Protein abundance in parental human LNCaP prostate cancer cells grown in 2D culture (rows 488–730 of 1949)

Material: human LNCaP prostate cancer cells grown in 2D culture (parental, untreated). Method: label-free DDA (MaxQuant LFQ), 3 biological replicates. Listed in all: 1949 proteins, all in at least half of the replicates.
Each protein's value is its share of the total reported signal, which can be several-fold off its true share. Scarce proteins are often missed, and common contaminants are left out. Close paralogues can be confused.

| symbol | protein | abundance (%) | detected in |
| --- | --- | --- | --- |
| IVD | Isovaleryl-CoA dehydrogenase, mitochondrial | 0.044 | 3/3 |
| ANP32B | Acidic leucine-rich nuclear phosphoprotein 32 family member B | 0.044 | 3/3 |
| PAFAH1B3 | Platelet-activating factor acetylhydrolase IB subunit alpha1 | 0.044 | 3/3 |
| PSMC1 | 26S proteasome regulatory subunit 4 | 0.044 | 3/3 |
| UAP1 | UDP-N-acetylhexosamine pyrophosphorylase | 0.044 | 3/3 |
| CHORDC1 | Cysteine and histidine-rich domain-containing protein 1 | 0.043 | 3/3 |
| CIRBP | Cold-inducible RNA-binding protein | 0.043 | 3/3 |
| EIF3L | Eukaryotic translation initiation factor 3 subunit L | 0.043 | 3/3 |
| PDLIM5 | PDZ and LIM domain protein 5 | 0.043 | 3/3 |
| GRPEL1 | GrpE protein homolog 1, mitochondrial | 0.043 | 3/3 |
| BANF1 | Barrier-to-autointegration factor | 0.043 | 3/3 |
| PDHB | Pyruvate dehydrogenase E1 component subunit beta, mitochondrial | 0.043 | 3/3 |
| PCBD1 | Pterin-4-alpha-carbinolamine dehydratase | 0.043 | 3/3 |
| EIF4A3 | Eukaryotic initiation factor 4A-III | 0.043 | 3/3 |
| PCNP | PEST proteolytic signal-containing nuclear protein | 0.043 | 3/3 |
| SNU13 | NHP2-like protein 1 | 0.042 | 3/3 |
| FBLN1 | Fibulin-1 | 0.042 | 3/3 |
| VDAC3 | Non-selective voltage-gated ion channel VDAC3 | 0.042 | 3/3 |
| PSMD4 | 26S proteasome non-ATPase regulatory subunit 4 | 0.042 | 3/3 |
| SRP9 | Signal recognition particle 9 kDa protein | 0.042 | 3/3 |
| RBMX | RNA-binding motif protein, X chromosome | 0.042 | 3/3 |
| COPG1 | Coatomer subunit gamma-1 | 0.042 | 3/3 |
| NOP58 | Nucleolar protein 58 | 0.042 | 3/3 |
| H2AC18/H2AC20 | Histone H2A type 2-A | 0.042 | 3/3 |
| MAPRE1 | Microtubule-associated protein RP/EB family member 1 | 0.042 | 3/3 |
| CYB5A | Cytochrome b5 | 0.042 | 3/3 |
| HEBP2 | Heme-binding protein 2 | 0.041 | 3/3 |
| FKBP2 | Peptidyl-prolyl cis-trans isomerase FKBP2 | 0.041 | 3/3 |
| SEPTIN2 | Septin-2 | 0.041 | 3/3 |
| DDX6 | Probable ATP-dependent RNA helicase DDX6 | 0.041 | 3/3 |
| PSMA2 | Proteasome subunit alpha type-2 | 0.041 | 3/3 |
| PSMD3 | 26S proteasome non-ATPase regulatory subunit 3 | 0.041 | 3/3 |
| RRM1 | Ribonucleoside-diphosphate reductase large subunit | 0.041 | 3/3 |
| SNRNP200 | U5 small nuclear ribonucleoprotein 200 kDa helicase | 0.041 | 3/3 |
| ANXA7 | Annexin A7 | 0.041 | 3/3 |
| DAZAP1 | DAZ-associated protein 1 | 0.041 | 3/3 |
| PFDN6 | Prefoldin subunit 6 | 0.04 | 3/3 |
| ALDH2 | Aldehyde dehydrogenase, mitochondrial | 0.04 | 3/3 |
| PSME2 | Proteasome activator complex subunit 2 | 0.04 | 3/3 |
| AHSA1 | Activator of 90 kDa heat shock protein ATPase homolog 1 | 0.04 | 3/3 |
| PRPF19 | Pre-mRNA-processing factor 19 | 0.04 | 3/3 |
| YWHAH | 14-3-3 protein eta | 0.04 | 3/3 |
| SNRPD2 | Small nuclear ribonucleoprotein Sm D2 | 0.04 | 3/3 |
| DDOST | Dolichyl-diphosphooligosaccharide--protein glycosyltransferase 48 kDa subunit | 0.04 | 3/3 |
| NHERF1 | Na(+)/H(+) exchange regulatory cofactor NHE-RF1 | 0.04 | 3/3 |
| PPIF | Peptidyl-prolyl cis-trans isomerase F, mitochondrial | 0.04 | 3/3 |
| ADK | Adenosine kinase | 0.039 | 3/3 |
| JUP | Junction plakoglobin | 0.039 | 3/3 |
| PSMB1 | Proteasome subunit beta type-1 | 0.039 | 3/3 |
| TTN | Titin | 0.039 | 3/3 |
| TRA2B | Transformer-2 protein homolog beta | 0.039 | 3/3 |
| LMAN1 | Protein ERGIC-53 | 0.039 | 3/3 |
| TPD52L2 | Tumor protein D54 | 0.039 | 3/3 |
| USO1 | General vesicular transport factor p115 | 0.039 | 3/3 |
| GLOD4 | Glyoxalase domain-containing protein 4 | 0.039 | 3/3 |
| MIA3 | Transport and Golgi organization protein 1 homolog | 0.038 | 3/3 |
| UBE2M | NEDD8-conjugating enzyme Ubc12 | 0.038 | 3/3 |
| PSMD6 | 26S proteasome non-ATPase regulatory subunit 6 | 0.038 | 3/3 |
| TXNL1 | Thioredoxin-like protein 1 | 0.038 | 3/3 |
| SLIRP | SRA stem-loop-interacting RNA-binding protein, mitochondrial | 0.038 | 3/3 |
| EIF4B | Eukaryotic translation initiation factor 4B | 0.038 | 3/3 |
| RANGAP1 | Ran GTPase-activating protein 1 | 0.038 | 3/3 |
| CTNNB1 | Catenin beta-1 | 0.038 | 3/3 |
| PLIN3 | Perilipin-3 | 0.038 | 3/3 |
| NUCB2 | Nucleobindin-2 | 0.038 | 3/3 |
| SRRM2 | Serine/arginine repetitive matrix protein 2 | 0.038 | 3/3 |
| ATP6V1A | V-type proton ATPase catalytic subunit A | 0.038 | 3/3 |
| G3BP1 | Ras GTPase-activating protein-binding protein 1 | 0.038 | 3/3 |
| RPN2 | Dolichyl-diphosphooligosaccharide--protein glycosyltransferase subunit 2 | 0.038 | 3/3 |
| RPS13 | Small ribosomal subunit protein uS15 | 0.038 | 3/3 |
| CBX5 | Chromobox protein homolog 5 | 0.037 | 3/3 |
| EFTUD2 | 116 kDa U5 small nuclear ribonucleoprotein component | 0.037 | 3/3 |
| AIMP1 | Aminoacyl tRNA synthase complex-interacting multifunctional protein 1 | 0.037 | 3/3 |
| PFKM | ATP-dependent 6-phosphofructokinase, muscle type | 0.037 | 3/3 |
| FARSA | Phenylalanine--tRNA ligase alpha subunit | 0.037 | 3/3 |
| KTN1 | Kinectin | 0.037 | 3/3 |
| PSMC5 | 26S proteasome regulatory subunit 8 | 0.037 | 3/3 |
| ATP5IF1 | ATPase inhibitor, mitochondrial | 0.037 | 3/3 |
| UQCRH/UQCRHL | Cytochrome b-c1 complex subunit 6, mitochondrial | 0.037 | 3/3 |
| CSNK2A1/CSNK2A3 | Casein kinase II subunit alpha | 0.037 | 3/3 |
| LASP1 | LIM and SH3 domain protein 1 | 0.037 | 3/3 |
| PSMD7 | 26S proteasome non-ATPase regulatory subunit 7 | 0.037 | 3/3 |
| HNRNPDL | Heterogeneous nuclear ribonucleoprotein D-like | 0.037 | 3/3 |
| RAB7A | Ras-related protein Rab-7a | 0.037 | 3/3 |
| RPS17 | Small ribosomal subunit protein eS17 | 0.037 | 3/3 |
| U2AF1 | Splicing factor U2AF 35 kDa subunit | 0.037 | 3/3 |
| NAMPT | Nicotinamide phosphoribosyltransferase | 0.037 | 3/3 |
| CNBP | CCHC-type zinc finger nucleic acid binding protein | 0.037 | 3/3 |
| G6PD | Glucose-6-phosphate 1-dehydrogenase | 0.036 | 3/3 |
| KARS1 | Lysine--tRNA ligase | 0.036 | 3/3 |
| MT2A/MT1X/MT1G | Metallothionein-2 | 0.036 | 3/3 |
| NIT2 | Omega-amidase NIT2 | 0.036 | 3/3 |
| MCM3 | DNA replication licensing factor MCM3 | 0.036 | 3/3 |
| CCAR2 | Cell cycle and apoptosis regulator protein 2 | 0.036 | 3/3 |
| MCM4 | DNA replication licensing factor MCM4 | 0.036 | 3/3 |
| RARS1 | Arginine--tRNA ligase, cytoplasmic | 0.036 | 3/3 |
| DDB1 | DNA damage-binding protein 1 | 0.036 | 3/3 |
| CHCHD2/CHCHD2P9 | Coiled-coil-helix-coiled-coil-helix domain-containing protein 2 | 0.036 | 3/3 |
| ATP2A2 | Sarcoplasmic/endoplasmic reticulum calcium ATPase 2 | 0.036 | 3/3 |
| PAFAH1B1 | Platelet-activating factor acetylhydrolase IB subunit beta | 0.036 | 3/3 |
| PSMC6 | 26S proteasome regulatory subunit 10B | 0.036 | 3/3 |
| NDUFS1 | NADH-ubiquinone oxidoreductase 75 kDa subunit, mitochondrial | 0.035 | 3/3 |
| CDC37 | Hsp90 co-chaperone Cdc37 | 0.035 | 3/3 |
| FLOT1 | Flotillin-1 | 0.035 | 3/3 |
| PSMB4 | Proteasome subunit beta type-4 | 0.035 | 3/3 |
| RTCB | RNA-splicing ligase RtcB homolog | 0.035 | 3/3 |
| LRRC59 | Leucine-rich repeat-containing protein 59 | 0.035 | 3/3 |
| LARP1 | La-related protein 1 | 0.035 | 3/3 |
| SUCLG1 | Succinate--CoA ligase [ADP/GDP-forming] subunit alpha, mitochondrial | 0.035 | 3/3 |
| DBN1 | Drebrin | 0.035 | 3/3 |
| GATD3 | Glutamine amidotransferase-like class 1 domain-containing protein 3, mitochondrial | 0.035 | 3/3 |
| PSMA4 | Proteasome subunit alpha type-4 | 0.035 | 3/3 |
| UPF1 | Regulator of nonsense transcripts 1 | 0.035 | 3/3 |
| FBL | rRNA 2'-O-methyltransferase fibrillarin | 0.035 | 3/3 |
| TFRC | Transferrin receptor protein 1 | 0.035 | 3/3 |
| SNRPB/SNRPN | Small nuclear ribonucleoprotein-associated proteins B and B' | 0.035 | 3/3 |
| CPSF6 | Cleavage and polyadenylation specificity factor subunit 6 | 0.034 | 3/3 |
| SUMF1 | Formylglycine-generating enzyme | 0.034 | 3/3 |
| SF3A3 | Splicing factor 3A subunit 3 | 0.034 | 3/3 |
| USP5 | Ubiquitin carboxyl-terminal hydrolase 5 | 0.034 | 3/3 |
| USP14 | Ubiquitin carboxyl-terminal hydrolase 14 | 0.034 | 3/3 |
| ISG15 | Ubiquitin-like protein ISG15 | 0.034 | 3/3 |
| PSPH | Phosphoserine phosphatase | 0.034 | 3/3 |
| VPS26A | Vacuolar protein sorting-associated protein 26A | 0.034 | 3/3 |
| CBS | Cystathionine beta-synthase | 0.033 | 3/3 |
| CTSB | Cathepsin B | 0.033 | 3/3 |
| NHLRC2 | NHL repeat-containing protein 2 | 0.033 | 3/3 |
| PYCR3 | Pyrroline-5-carboxylate reductase 3 | 0.033 | 3/3 |
| TMED10 | Transmembrane emp24 domain-containing protein 10 | 0.033 | 3/3 |
| HINT2 | Adenosine 5'-monophosphoramidase HINT2 | 0.033 | 3/3 |
| EIF3G | Eukaryotic translation initiation factor 3 subunit G | 0.033 | 3/3 |
| G3BP2 | Ras GTPase-activating protein-binding protein 2 | 0.033 | 3/3 |
| PSMD1 | 26S proteasome non-ATPase regulatory subunit 1 | 0.033 | 3/3 |
| LRPAP1 | Alpha-2-macroglobulin receptor-associated protein | 0.033 | 3/3 |
| SKP1 | S-phase kinase-associated protein 1 | 0.033 | 3/3 |
| PTRHD1 | Putative peptidyl-tRNA hydrolase PTRHD1 | 0.033 | 3/3 |
| PPP2R2A | Serine/threonine-protein phosphatase 2A 55 kDa regulatory subunit B alpha isoform | 0.032 | 3/3 |
| PDAP1 | 28 kDa heat- and acid-stable phosphoprotein | 0.032 | 3/3 |
| SRSF9 | Serine/arginine-rich splicing factor 9 | 0.032 | 3/3 |
| GSN | Gelsolin | 0.032 | 3/3 |
| DCTPP1 | dCTP pyrophosphatase 1 | 0.032 | 3/3 |
| EIF3F | Eukaryotic translation initiation factor 3 subunit F | 0.032 | 3/3 |
| LMAN2 | Vesicular integral-membrane protein VIP36 | 0.032 | 3/3 |
| UQCRFS1/UQCRFS1P1 | Cytochrome b-c1 complex subunit Rieske, mitochondrial | 0.032 | 3/3 |
| PRUNE2 | Protein prune homolog 2 | 0.032 | 3/3 |
| DHX36 | ATP-dependent DNA/RNA helicase DHX36 | 0.032 | 3/3 |
| HNRNPUL2 | Heterogeneous nuclear ribonucleoprotein U-like protein 2 | 0.032 | 3/3 |
| CLTB | Clathrin light chain B | 0.032 | 3/3 |
| ANXA11 | Annexin A11 | 0.032 | 3/3 |
| HNRNPK | Heterogeneous nuclear ribonucleoprotein K | 0.032 | 3/3 |
| BPNT1 | 3'(2'),5'-bisphosphate nucleotidase 1 | 0.032 | 3/3 |
| FKBP5 | Peptidyl-prolyl cis-trans isomerase FKBP5 | 0.031 | 3/3 |
| CALD1 | Caldesmon | 0.031 | 3/3 |
| DCTN2 | Dynactin subunit 2 | 0.031 | 3/3 |
| DIABLO | Diablo IAP-binding mitochondrial protein | 0.031 | 3/3 |
| ARL3 | ADP-ribosylation factor-like protein 3 | 0.031 | 3/3 |
| ACADM | Medium-chain specific acyl-CoA dehydrogenase, mitochondrial | 0.031 | 3/3 |
| EIF3H | Eukaryotic translation initiation factor 3 subunit H | 0.031 | 3/3 |
| UBAP2L | Ubiquitin-associated protein 2-like | 0.031 | 3/3 |
| SRP14 | Signal recognition particle 14 kDa protein | 0.031 | 3/3 |
| UBE2I | SUMO-conjugating enzyme UBC9 | 0.031 | 3/3 |
| NDUFAB1 | Acyl carrier protein, mitochondrial | 0.031 | 3/3 |
| H2BC9/H2BC18/H2BC14/… | Histone H2B type 1-H | 0.031 | 3/3 |
| PRPF8 | Pre-mRNA-processing-splicing factor 8 | 0.031 | 3/3 |
| DNAJA2 | DnaJ homolog subfamily A member 2 | 0.031 | 3/3 |
| HNRNPD | Heterogeneous nuclear ribonucleoprotein D0 | 0.031 | 3/3 |
| FAU | Ubiquitin-like FUBI-ribosomal protein eS30 fusion protein | 0.031 | 3/3 |
| NIPSNAP1 | Protein NipSnap homolog 1 | 0.031 | 3/3 |
| LACTB2 | Endoribonuclease LACTB2 | 0.03 | 3/3 |
| UQCRB | Cytochrome b-c1 complex subunit 7 | 0.03 | 3/3 |
| PPP1R14B | Protein phosphatase 1 regulatory subunit 14B | 0.03 | 3/3 |
| ACTN1 | Alpha-actinin-1 | 0.03 | 3/3 |
| ATOX1 | Copper transport protein ATOX1 | 0.03 | 3/3 |
| LYPLAL1 | Lysophospholipase-like protein 1 | 0.03 | 3/3 |
| PSME3 | Proteasome activator complex subunit 3 | 0.03 | 3/3 |
| MARCKSL1 | MARCKS-related protein | 0.03 | 3/3 |
| PFKL | ATP-dependent 6-phosphofructokinase, liver type | 0.03 | 3/3 |
| RTRAF | RNA transcription, translation and transport factor protein | 0.03 | 3/3 |
| EIF3J | Eukaryotic translation initiation factor 3 subunit J | 0.03 | 3/3 |
| TAF15 | TATA-binding protein-associated factor 2N | 0.03 | 3/3 |
| NAP1L4 | Nucleosome assembly protein 1-like 4 | 0.03 | 3/3 |
| CAPZA1 | F-actin-capping protein subunit alpha-1 | 0.03 | 3/3 |
| DDX39B | Spliceosome RNA helicase DDX39B | 0.03 | 3/3 |
| VTA1 | Vacuolar protein sorting-associated protein VTA1 homolog | 0.029 | 3/3 |
| YBX3 | Y-box-binding protein 3 | 0.029 | 3/3 |
| SRM | Spermidine synthase | 0.029 | 3/3 |
| PSMC3 | 26S proteasome regulatory subunit 6A | 0.029 | 3/3 |
| BLVRA | Biliverdin reductase A | 0.029 | 3/3 |
| TOP1 | DNA topoisomerase 1 | 0.029 | 3/3 |
| EIF3D | Eukaryotic translation initiation factor 3 subunit D | 0.029 | 3/3 |
| TARDBP | TAR DNA-binding protein 43 | 0.029 | 3/3 |
| MYBBP1A | Myb-binding protein 1A | 0.029 | 3/3 |
| COPS4 | COP9 signalosome complex subunit 4 | 0.029 | 3/3 |
| MCM6 | DNA replication licensing factor MCM6 | 0.029 | 3/3 |
| DLST | Dihydrolipoyllysine-residue succinyltransferase component of 2-oxoglutarate dehydrogenase complex, mitochondrial | 0.029 | 3/3 |
| APMAP | Adipocyte plasma membrane-associated protein | 0.028 | 3/3 |
| DDX3X | ATP-dependent RNA helicase DDX3X | 0.028 | 3/3 |
| SDF4 | 45 kDa calcium-binding protein | 0.028 | 3/3 |
| PPAT | Amidophosphoribosyltransferase | 0.028 | 3/3 |
| DKC1 | H/ACA ribonucleoprotein complex subunit DKC1 | 0.028 | 3/3 |
| GLRX3 | Glutaredoxin-3 | 0.028 | 3/3 |
| TIMM8B | Mitochondrial import inner membrane translocase subunit Tim8 B | 0.028 | 3/3 |
| EIF2A | Eukaryotic translation initiation factor 2A | 0.028 | 3/3 |
| EIF3M | Eukaryotic translation initiation factor 3 subunit M | 0.028 | 3/3 |
| SRSF6 | Serine/arginine-rich splicing factor 6 | 0.028 | 3/3 |
| MAGOHB/MAGOH | Protein mago nashi homolog 2 | 0.028 | 3/3 |
| SEC13 | Protein SEC13 homolog | 0.028 | 3/3 |
| HARS1 | Histidine--tRNA ligase, cytoplasmic | 0.028 | 3/3 |
| ECI2 | Enoyl-CoA delta isomerase 2 | 0.028 | 3/3 |
| DNAJB11 | DnaJ homolog subfamily B member 11 | 0.028 | 3/3 |
| COX5B | Cytochrome c oxidase subunit 5B, mitochondrial | 0.028 | 3/3 |
| MAT2A | S-adenosylmethionine synthase isoform type-2 | 0.028 | 3/3 |
| FTH1 | Ferritin heavy chain | 0.028 | 3/3 |
| PDCD11 | Protein RRP5 homolog | 0.027 | 2/3 |
| ARG2 | Arginase-2, mitochondrial | 0.027 | 3/3 |
| ME1 | NADP-dependent malic enzyme | 0.027 | 3/3 |
| PSMD12 | 26S proteasome non-ATPase regulatory subunit 12 | 0.027 | 3/3 |
| HK1 | Hexokinase-1 | 0.027 | 3/3 |
| ACY1 | Aminoacylase-1 | 0.027 | 3/3 |
| PACSIN2 | Protein kinase C and casein kinase substrate in neurons protein 2 | 0.027 | 3/3 |
| FUS | RNA-binding protein FUS | 0.027 | 3/3 |
| MCM2 | DNA replication licensing factor MCM2 | 0.027 | 3/3 |
| GRSF1 | G-rich sequence factor 1 | 0.027 | 3/3 |
| AIMP2 | Aminoacyl tRNA synthase complex-interacting multifunctional protein 2 | 0.027 | 3/3 |
| BTF3L4 | Transcription factor BTF3 homolog 4 | 0.027 | 3/3 |
| ME2 | NAD-dependent malic enzyme, mitochondrial | 0.027 | 3/3 |
| TPP1 | Tripeptidyl-peptidase 1 | 0.026 | 3/3 |
| TIMM44 | Mitochondrial import inner membrane translocase subunit TIM44 | 0.026 | 3/3 |
| MCM7 | DNA replication licensing factor MCM7 | 0.026 | 3/3 |
| NCAM2 | Neural cell adhesion molecule 2 | 0.026 | 3/3 |
| RPA2 | Replication protein A 32 kDa subunit | 0.026 | 3/3 |
| CLIC4 | Chloride intracellular channel protein 4 | 0.026 | 3/3 |
| RBM8A | RNA-binding protein 8A | 0.026 | 3/3 |
| CHCHD3 | MICOS complex subunit MIC19 | 0.026 | 3/3 |
| ACAA1 | 3-ketoacyl-CoA thiolase, peroxisomal | 0.026 | 3/3 |
| RDH11 | Retinol dehydrogenase 11 | 0.026 | 3/3 |
| AK1 | Adenylate kinase isoenzyme 1 | 0.026 | 3/3 |
| PDCD5 | Programmed cell death protein 5 | 0.026 | 3/3 |
| USP7 | Ubiquitin carboxyl-terminal hydrolase 7 | 0.026 | 3/3 |
| TXNRD2 | Thioredoxin reductase 2, mitochondrial | 0.026 | 3/3 |
| ACAD9 | Complex I assembly factor ACAD9, mitochondrial | 0.026 | 3/3 |
| SEPTIN9 | Septin-9 | 0.026 | 3/3 |
| HAGH | Hydroxyacylglutathione hydrolase, mitochondrial | 0.026 | 3/3 |